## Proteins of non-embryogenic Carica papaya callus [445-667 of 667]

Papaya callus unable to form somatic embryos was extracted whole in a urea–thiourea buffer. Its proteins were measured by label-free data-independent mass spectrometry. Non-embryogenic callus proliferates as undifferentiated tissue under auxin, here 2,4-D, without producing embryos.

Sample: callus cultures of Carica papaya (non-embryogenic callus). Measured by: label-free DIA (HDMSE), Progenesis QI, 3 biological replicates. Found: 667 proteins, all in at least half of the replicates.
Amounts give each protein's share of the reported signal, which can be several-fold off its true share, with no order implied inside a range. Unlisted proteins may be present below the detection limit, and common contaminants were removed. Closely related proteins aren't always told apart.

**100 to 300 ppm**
Id	Protein
evm.model.supercontig_1.187	Eukaryotic translation initiation factor 2 subunit 1
evm.model.supercontig_1.280	peptidase M1 family
evm.model.supercontig_107.112	Chaperone htpG family
evm.model.supercontig_109.23	Transducin WD40 repeat-like superfamily
evm.model.supercontig_112.57	Glycosyl hydrolase family
evm.model.supercontig_112.81	proliferating cell nuclear antigen 2
evm.model.supercontig_116.73	glutamine synthetase 1 4
evm.model.supercontig_116.77	NADH-ubiquinone dehydrogenase
evm.model.supercontig_117.78	Ribose 5-phosphate type A
evm.model.supercontig_119.52	Tubulin family
evm.model.supercontig_12.2	Quinone reductase family
evm.model.supercontig_12.203	C2 domain
evm.model.supercontig_120.59	Pleckstrin homology (PH) domain superfamily
evm.model.supercontig_125.58	transducin family WD-40 repeat family
evm.model.supercontig_128.54	SNARE-like superfamily
evm.model.supercontig_128.60	Pyruvate kinase family
evm.model.supercontig_129.42	Tubulin alpha-2 chain
evm.model.supercontig_129.5	cinnamyl alcohol dehydrogenase 6
evm.model.supercontig_131.26	RAB GTPase homolog 8
evm.model.supercontig_14.97	RNA-binding KH domain-containing
evm.model.supercontig_150.48	vacuolar proton ATPase A3
evm.model.supercontig_151.21	sucrose synthase 1
evm.model.supercontig_151.31	Ribosomal L19e family
evm.model.supercontig_157.26	Bifunctional inhibitor lipid-transfer seed storage 2S albumin superfamily
evm.model.supercontig_157.28	Bifunctional inhibitor lipid-transfer seed storage 2S albumin superfamily
evm.model.supercontig_157.47	serine hydroxymethyltransferase 2
evm.model.supercontig_160.2	phosphoenolpyruvate carboxykinase 1
evm.model.supercontig_166.28	peroxisomal 3-keto-acyl- thiolase 2
evm.model.supercontig_166.32	root FNR 2
evm.model.supercontig_17.160	GDSL-like Lipase Acylhydrolase superfamily
evm.model.supercontig_17.178	hipl2 precursor
evm.model.supercontig_17.9	Aldolase-type TIM barrel family
evm.model.supercontig_170.36	Bifunctional inhibitor lipid-transfer seed storage 2S albumin superfamily
evm.model.supercontig_1815.1	NAP1-related 1
evm.model.supercontig_20.227	aspartate aminotransferase
evm.model.supercontig_2044.1	Phosphoglycerate kinase family
evm.model.supercontig_209.28	ribosomal S6
evm.model.supercontig_221.18	Prolyl oligopeptidase family
evm.model.supercontig_245.1	RAB GTPase homolog A4C
evm.model.supercontig_250.14	ACT domain-containing small subunit of acetolactate synthase
evm.model.supercontig_2512.1	FAD-binding Berberine family
evm.model.supercontig_259.6	DEA(D H)-box RNA helicase family
evm.model.supercontig_26.144	Oxidoreductase family
evm.model.supercontig_26.53	rotamase cyclophilin 5
evm.model.supercontig_27.210	farnesyl diphosphate synthase 2
evm.model.supercontig_27.75	WAPL (Wings apart regulation of heterochromatin)
evm.model.supercontig_2868.1	beta subunit
evm.model.supercontig_29.113	tetraticopeptide domain-containing thioredoxin
evm.model.supercontig_3.129	cytochrome B5 isoform E
evm.model.supercontig_3.37	Ubiquitin-associated translation elongation factor EF1B
evm.model.supercontig_3.401	beta-6 tubulin
evm.model.supercontig_3.79	HSP20-like chaperones superfamily
evm.model.supercontig_33.168	NAD(P)-linked oxidoreductase superfamily
evm.model.supercontig_33.170	Mitochondrial glyco family
evm.model.supercontig_34.17	mercaptopyruvate sulfurtransferase 1
evm.model.supercontig_3499.1	Pyruvate kinase family
evm.model.supercontig_40.16	Eukaryotic aspartyl protease family
evm.model.supercontig_42.121	Plant invertase pectin methylesterase inhibitor superfamily
evm.model.supercontig_43.106	vacuolar ATP synthase subunit H family
evm.model.supercontig_5.200	S-adenosyl-L-methionine-dependent methyltransferases superfamily
evm.model.supercontig_51.135	Tubulin family
evm.model.supercontig_52.151	isopropylmalate dehydrogenase 1
evm.model.supercontig_52.66	Ras-related small GTP-binding family
evm.model.supercontig_57.76	pyrophosphorylase 1
evm.model.supercontig_572.2	alpha beta-Hydrolases superfamily
evm.model.supercontig_58.104	cysteine synthase D2
evm.model.supercontig_59.101	dehydratase family
evm.model.supercontig_6.143	gamma carbonic anhydrase 3
evm.model.supercontig_6.305	Eukaryotic aspartyl protease family
evm.model.supercontig_6.349	NADPH-dependent thioredoxin reductase B
evm.model.supercontig_60.14	homoserine kinase
evm.model.supercontig_63.43	ankyrin repeat-containing 2
evm.model.supercontig_672.4	Ras-related small GTP-binding family
evm.model.supercontig_69.44	zinc-binding dehydrogenase family
evm.model.supercontig_7.199	KH domain-containing
evm.model.supercontig_7.95	chaperonin 20
evm.model.supercontig_72.54	essential meiotic endonuclease 1A
evm.model.supercontig_75.124	NAD(P)-binding Rossmann-fold superfamily
evm.model.supercontig_75.43	Ribosomal L7Ae L30e S12e Gadd45 family
evm.model.supercontig_77.1	D-mannose binding lectin with Apple-like carbohydrate-binding domain-containing
evm.model.supercontig_77.25	RAB GTPase homolog A1B
evm.model.supercontig_79.30	Nucleoside diphosphate kinase family
evm.model.supercontig_79.38	AMP-dependent synthetase and ligase family
evm.model.supercontig_8.183	Pectin lyase-like superfamily
evm.model.supercontig_8.266	UDP-glucosyl transferase 71B5
evm.model.supercontig_800.1	20S proteasome alpha subunit E1
evm.model.supercontig_81.139	kinase superfamily
evm.model.supercontig_85.31	phosphatase 2A-2
evm.model.supercontig_92.106	lysine decarboxylase family
evm.model.supercontig_929.4	lipoamide dehydrogenase 1
evm.model.supercontig_97.56	thiazole biosynthetic chloroplast (ARA6) (THI1) (THI4)
evm.model.supercontig_97.98	ubiquitin conjugating enzyme 8
evm.model.supercontig_98.56	Vacuolar protein sorting-associated protein 13
evm.TU.contig_25982.1	
evm.TU.contig_36552.1	potassium channel beta subunit 1
evm.TU.contig_36817.1	O-fucosyltransferase family
evm.TU.contig_38010.1	Serine protease inhibitor (SERPIN) family
evm.TU.contig_42729.1	microsomal glutathione s-transferase
evm.TU.contig_44679.1	aldehyde dehydrogenase 10A8

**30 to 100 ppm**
Gene or accession	Protein name
evm.model.supercontig_1.388	UDP-XYL synthase 6
evm.model.supercontig_1.401	actin 4
evm.model.supercontig_10.114	
evm.model.supercontig_10.82	Ribosomal L4 L1 family
evm.model.supercontig_106.1	AAA-type ATPase family
evm.model.supercontig_107.88	Calcium-dependent lipid-binding ( domain) family
evm.model.supercontig_11.22	cysteine synthase D2
evm.model.supercontig_118.2	cytosolic NADP+-dependent isocitrate dehydrogenase
evm.model.supercontig_119.25	Pyruvate kinase family
evm.model.supercontig_123.13	Alpha-1,4-glucan- synthase family
evm.model.supercontig_128.62	hypothetical protein AT3G52230
evm.model.supercontig_129.41	peroxisomal NAD-malate dehydrogenase 2
evm.model.supercontig_129.58	branched-chain amino acid transaminase 2
evm.model.supercontig_13.153	Tyrosyl-tRNA class bacterial mitochondrial
evm.model.supercontig_13.213	
evm.model.supercontig_13.89	enolase 1
evm.model.supercontig_130.13	Cytochrome C1 family
evm.model.supercontig_136.3	
evm.model.supercontig_139.79	acyl- oxidase 2
evm.model.supercontig_143.7	Pectinacetylesterase family
evm.model.supercontig_151.53	importin alpha isoform 1
evm.model.supercontig_157.30	UDP-Glycosyltransferase superfamily
evm.model.supercontig_157.38	selenium-binding 1
evm.model.supercontig_165.8	RmlC-like cupins superfamily
evm.model.supercontig_17.152	beta glucosidase 35
evm.model.supercontig_17.191	
evm.model.supercontig_170.35	phosphomannomutase
evm.model.supercontig_179.10	alpha beta-Hydrolases superfamily
evm.model.supercontig_1868.2	Oleosin family
evm.model.supercontig_19.67	Fe superoxide dismutase 1
evm.model.supercontig_190.4	Pathogenesis-related thaumatin superfamily
evm.model.supercontig_2.126	V1 subunit B
evm.model.supercontig_20.58	pyrophosphorylase 6
evm.model.supercontig_209.19	late embryogenesis abundant domain-containing LEA domain-containing
evm.model.supercontig_21.21	FUMARASE 2
evm.model.supercontig_216.23	Undecaprenyl pyrophosphate synthetase family
evm.model.supercontig_23.10	Cation transporter E1-E2 ATPase family
evm.model.supercontig_230.2	RAB GTPase homolog H1E
evm.model.supercontig_233.8	P450 reductase 2
evm.model.supercontig_238.1	S-adenosyl-L-methionine-dependent methyltransferases superfamily
evm.model.supercontig_26.152	Ribophorin I
evm.model.supercontig_30.147	clathrin adaptor complexes medium subunit family
evm.model.supercontig_32.36	
evm.model.supercontig_34.215	N-terminal nucleophile aminohydrolases (Ntn hydrolases) superfamily
evm.model.supercontig_37.201	Methylthioadenosine nucleosidase
evm.model.supercontig_4.43	MA3 domain-containing
evm.model.supercontig_40.66	ARM repeat superfamily
evm.model.supercontig_42.29	Aldolase-type TIM barrel family
evm.model.supercontig_46.134	
evm.model.supercontig_48.146	secretion-associated RAS super family 2
evm.model.supercontig_49.110	endoribonuclease E
evm.model.supercontig_5.110	embryonic cell 63
evm.model.supercontig_5.273	SPFH Band 7 PHB domain-containing membrane-associated family
evm.model.supercontig_5.345	DNA polymerase lambda (POLL)
evm.model.supercontig_52.153	RAB GTPase homolog A1B
evm.model.supercontig_53.140	serine carboxypeptidase-like 12
evm.model.supercontig_55.102	Cysteine ases superfamily
evm.model.supercontig_58.59	Ribosomal S3Ae
evm.model.supercontig_6.142	pyrophosphorylase 1
evm.model.supercontig_6.184	alpha beta-Hydrolases superfamily
evm.model.supercontig_62.31	alpha beta-Hydrolases superfamily
evm.model.supercontig_64.106	Eukaryotic aspartyl protease family
evm.model.supercontig_677.7	FAD-binding Berberine family
evm.model.supercontig_75.119	fumarylacetoacetase
evm.model.supercontig_8.10	glyoxylate reductase 1
evm.model.supercontig_8.291	Pyridoxal phosphate (PLP)-dependent transferases superfamily
evm.model.supercontig_80.76	haloacid dehalogenase-like hydrolase family
evm.model.supercontig_81.68	GTP binding Elongation factor Tu family
evm.model.supercontig_83.14	Agglutinin
evm.model.supercontig_83.81	Tyrosine transaminase family
evm.model.supercontig_85.87	hypothetical protein AT5G06830
evm.model.supercontig_9.100	importin alpha isoform 1
evm.model.supercontig_91.78	transmembrane protein
evm.model.supercontig_97.102	general regulatory factor 9
evm.model.supercontig_97.106	D-mannose binding lectin with Apple-like carbohydrate-binding domain-containing
evm.TU.contig_29746.1	glucoside glucohydrolase 2
evm.TU.contig_31787.1	Aldolase-type TIM barrel family
evm.TU.contig_31827.3	Adenine nucleotide alpha hydrolases-like superfamily
evm.TU.contig_43956.1	

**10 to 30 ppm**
Id	Protein
evm.model.supercontig_113.54	60S Ribosomal protein L13
evm.model.supercontig_12.301	aconitase 1
evm.model.supercontig_145.12	Plant invertase pectin methylesterase inhibitor superfamily
evm.model.supercontig_153.17	
evm.model.supercontig_163.30	RAB GTPase homolog 8
evm.model.supercontig_176.21	vacuolar H+-pyrophosphatase 2
evm.model.supercontig_1855.1	Chalcone-flavanone isomerase family
evm.model.supercontig_19.93	Peroxidase superfamily
evm.model.supercontig_2.361	Kunitz family trypsin and protease inhibitor
evm.model.supercontig_2.388	SUMO-activating enzyme 2
evm.model.supercontig_20.157	Bifunctional inhibitor lipid-transfer seed storage 2S albumin superfamily
evm.model.supercontig_22.63	Ras-related small GTP-binding family
evm.model.supercontig_26.49	tubulin beta-1 chain
evm.model.supercontig_278.2	like zinc-binding dehydrogenase family
evm.model.supercontig_29.131	3-ketoacyl-acyl carrier synthase III
evm.model.supercontig_2921.1	
evm.model.supercontig_31.11	60S acidic ribosomal family
evm.model.supercontig_331.1	HOPW1-1-interacting 1
evm.model.supercontig_37.221	SAUR-like auxin-responsive family
evm.model.supercontig_5.161	RAB GTPASE HOMOLOG B18
evm.model.supercontig_7.47	general regulatory factor 9
evm.model.supercontig_70.70	Glycosyl hydrolase family 38
evm.model.supercontig_77.85	SOUL heme-binding family
evm.model.supercontig_80.64	transmembrane (DUF616)
evm.model.supercontig_81.53	UDP-Glycosyltransferase superfamily
evm.model.supercontig_85.4	Adenine nucleotide alpha hydrolases-like superfamily
evm.model.supercontig_95.9	RNA-binding KH domain-containing
evm.TU.contig_39995.1	transmembrane protein, putative (Protein of unknown function, DUF538)

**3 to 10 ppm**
Id	Name
evm.model.supercontig_113.9	Ras-related small GTP-binding family
evm.model.supercontig_118.1	isocitrate dehydrogenase
evm.model.supercontig_18.158	alpha beta-Hydrolases superfamily
evm.model.supercontig_211.20	Tetratricopeptide repeat (TPR)-like superfamily
evm.model.supercontig_216.20	Late embryogenesis abundant (LEA)
evm.model.supercontig_32.51	breast basic conserved 1
evm.model.supercontig_415.1	cyclophilin 5
evm.model.supercontig_48.180	plant/protein (Protein of unknown function, DUF538)

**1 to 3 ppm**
Gene or accession	Protein
evm.model.supercontig_567.1	Agglutinin
evm.model.supercontig_58.77	RmlC-like cupins superfamily
evm.TU.contig_28829.1	glucoside glucohydrolase 2

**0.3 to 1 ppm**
Id	Description
evm.model.supercontig_1.156	Alpha-1,4-glucan- synthase family
evm.model.supercontig_131.82	RAB GTPase homolog A1F
evm.model.supercontig_188.19	pyrophosphorylase 4
evm.model.supercontig_292.1	Auxin-responsive GH3 family
evm.model.supercontig_58.99	Seed maturation
evm.model.supercontig_92.72	HIS triad family 3